A0A287R8K8 (Uncharacterized protein), Hordeum vulgare

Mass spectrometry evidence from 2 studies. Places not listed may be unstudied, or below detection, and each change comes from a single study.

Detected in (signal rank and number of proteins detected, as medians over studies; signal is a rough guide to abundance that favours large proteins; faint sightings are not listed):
- root tip — no. 1000 of 3900 (1 study)
- shoot — no. 920 of 1800 (1 study)

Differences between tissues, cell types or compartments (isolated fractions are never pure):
- shoot vs root, untreated, in Hordeum vulgare: 2.6x higher (n=3)